# Ubiquitin-conjugating enzyme e2 (TCDM_14074), Trypanosoma cruzi [V5BDP3]

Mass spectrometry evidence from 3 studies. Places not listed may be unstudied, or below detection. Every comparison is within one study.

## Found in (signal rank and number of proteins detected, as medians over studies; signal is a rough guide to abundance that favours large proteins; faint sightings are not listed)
cultured cells — #220 of 1900 (1 study)
cultured cells (Trypanosoma cruzi with Rattus norvegicus) — #310 of 3100 (1 study)
cultured cells — #480 of 3200 (3 studies, 450 to 830)

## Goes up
metacyclic trypomastigotes vs epimastigotes — Trypanosoma cruzi Sylvio X10 metacyclic trypomastigotes purified from culture vs Trypanosoma cruzi Sylvio X10 epimastigotes from axenic culture — 1.8-fold (n=4)
amastigotes vs epimastigotes — Trypanosoma cruzi Sylvio X10 amastigotes purified from infected H9-C2 cardiomyocyte cultures vs Trypanosoma cruzi Sylvio X10 epimastigotes from axenic culture — 2.6-fold (n=4)
cell-derived trypomastigotes vs epimastigotes — Trypanosoma cruzi Sylvio X10 cell culture-derived trypomastigotes from infected H9-C2 cardiomyocyte cultures vs Trypanosoma cruzi Sylvio X10 epimastigotes from axenic culture — 2-fold (n=4)